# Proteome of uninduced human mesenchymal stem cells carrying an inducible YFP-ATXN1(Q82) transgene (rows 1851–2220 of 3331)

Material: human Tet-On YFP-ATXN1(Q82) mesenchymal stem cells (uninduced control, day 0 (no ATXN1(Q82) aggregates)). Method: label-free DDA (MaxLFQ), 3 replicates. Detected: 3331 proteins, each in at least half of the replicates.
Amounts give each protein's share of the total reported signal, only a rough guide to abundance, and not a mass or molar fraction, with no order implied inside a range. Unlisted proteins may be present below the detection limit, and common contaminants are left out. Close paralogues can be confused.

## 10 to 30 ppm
AAK1; AAMDC; ABR; ACIN1; ACOT13; ACTR1B; ADPRS; AFG3L2; AGA; AGFG1; AGL; ALG1; ALG5; ANKLE2; APOL2; APPL2; ARFGAP3; ARHGEF1; ARL2BP; ASMTL; ATP6AP1; ATP6AP2; B4GALT1; BCAP29; BLMH; BPNT2; BTF3L4; C11orf68; CASP3.
CBFB; CCDC124; CCDC22; CCDC50; CCN1; CDC42EP1; CDC42EP3; CDC5L; CDIPT; CDK4; CEMIP2; CERCAM; CHMP3; CHP1; CHTOP; CIAO1; CISD2; CLPX; CLTCL1; CMAS; CMBL; CNOT1; COG6; COL8A1; COMMD9; COPS7A; COPS8; COPZ2; CPD.
CPSF6; CRELD1; CRELD2; CRIP2; CSK; CUL5; CYP51A1; DAPK3; DCTD; DCTN3; DCTN4; DCTN6; DDRGK1; DDX46; DEK; DENR; DHRS3; DHRS4/DHRS4L2/DHRS4L1; DHX30; DNAJB6; DNAJC11; DNASE2; DNMBP; DNPEP; DPY19L1; DPYSL4; DTD1; DTYMK; DUT.
DYNLT1; DYNLT3; EFL1; EGFR; ELMO2; EMC3; EMC7; ENSA; EPN1; EPS15L1; ERAP1; ERC1; ERGIC3; ETHE1; EWSR1; EXOC2; EXOC5; FADS2; FAHD1; FAM162A; FDFT1; FHL3; FILIP1L; FNTA; FRMD6; FUCA1; FXR2; GALE; GALK1.
GAPVD1; GAR1; GCLM; GLTP; GNL1; GOSR2; GPD2; GREM1; GRSF1; GSK3B; GTF2I; GTPBP4; GUK1; HADH; HCFC1; HIBADH; HINT2; HMGB2; HMGCL; HMGCS1; HSBP1; HSDL2; HSPBP1; HYPK; IAH1; IFI16; IFITM3/IFITM1/IFITM2; IFT25; IGFBP5.
INPPL1; IRGQ; ISYNA1; ITGA11; JPT2; KPNA1; KPNA2; KYAT3; LACTB2; LAMTOR2; LANCL1; LARP4; LGALS3BP; LPCAT2; LSM12; LSM14A; LUC7L3; LZTFL1; MACROH2A2; MAGT1; MAN2B2; MAP3K20; MAP4K4/TNIK; MAP7D1; MAPK14; MAPRE3; MAVS; MB21D2; MCCC2.
MEAK7; MGLL; MMS19; MOB4; MON2; MPI; MPZL1; MRPL19; MRPL22; MRPL9; MRPS30; MSMO1; MSRB3; MT-ATP8; MTCH1; MTMR6; MTX1; MTX2; MYCBP; MYLK; MYO9B; NADK2; NAPG; NDRG1; NDUFB1; NDUFB10; NDUFB11; NDUFB4; NDUFB8.
NDUFS4; NDUFS5; NDUFS7; NDUFS8; NFKB1; NIT1; NLN; NMD3; NME3; NOP2; NSDHL; NSUN2; NT5C; NUBP2; NUDT4/NUDT4B; NUMA1; NUMBL; NUP155; NUP62; NXN; P3H2; PACS1; PARP1; PCBD1; PDE12; PEF1; PEX11B; PHLDB1; PIN4.
PLPBP; PLSCR3; PMVK; POGLUT2; PPCS; PPFIBP1; PPIH; PPIL3; PPM1A; PPP1CC; PPP2R5D; PPP3R1; PPP4C; PPP6C; PPP6R3; PRKCA; PRNP; PRPF31; PRPF40A; PRPF6; PRPSAP1; PRRC2C; PSMB8; PSME4; PTDSS1; PTGES; PTPN12; PTRHD1; PURA.
PYCARD; PYM1; QDPR; RAB13; RAB4B; RAB5A; RABL6; RAD23A; RBBP7; RBM12; RBM25; RBM4/RBM4B; RBP1; RBPMS; RBX1; RCC2; RDH10; RETSAT; RHEB; RIPOR1; RNPS1; ROCK2; RPE; RPF2; RPL22L1; RRAGC/RRAGD; RRM2B; RRP12; RSF1.
SAP18; SCAMP1; SCAMP2; SCCPDH; SCPEP1; SCRN2; SDHB; SEC24B; SEPHS1; SERPINB2; SERPINB9; SERPINE2; SF3B5; SHC1; SIGMAR1; SLC16A1; SLC25A12; SLFN5; SMARCC2; SMU1; SNTB2; SNX17; SNX9; SP100; SPR; SPTLC1; SPTLC2; SRA1; SRRT.
SRSF9; SSRP1; STAT6; STK39; STXBP3; SWAP70; SYNC; TBC1D23; TBCD; TIMM50; TKFC; TM9SF1; TMCO1; TMED1; TMED5; TMEM205; TMEM87A; TMPO; TMTC3; TNPO2; TOM1L2; TOP2B; TOR1AIP2; TOR1B; TPD52L1; TPMT; TRA2A; TRAPPC3; TRIP12.
TRNT1; TSNAX; TXN2; UBA5; UBE2H; UBFD1; UMPS; UQCRQ; USP10; VAC14; VCAN; VPS16; VPS28; VPS36; VPS45; VPS4A; WDR26; XPO7; XRN2; YAP1; YIF1A; ZPR1.